Periodic tryptophan protein 1 homolog (PWP1) in Bos taurus [Q2HJ56]

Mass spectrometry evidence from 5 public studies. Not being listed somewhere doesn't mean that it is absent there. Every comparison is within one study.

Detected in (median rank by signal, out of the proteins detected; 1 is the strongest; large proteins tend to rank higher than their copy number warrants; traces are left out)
- myoblasts	#1200 of 4800 (1 study)
- MDBK cells	#1300 of 3100 (1 study)
- MDBK cells (Bos taurus with Caprine alphaherpesvirus 1)	#1300 of 3100 (1 study)
- granulosa cells	#1500 of 4100 (1 study)
- anterior pituitary	#2400 of 3800 (1 study)
- testis	#2900 of 4400 (1 study)

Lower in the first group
- conventional differentiation medium vs undifferentiated myoblasts in myoblast medium — primary bovine myoblast lines derived from skeletal muscle and expanded in culture — 2-fold (n=2)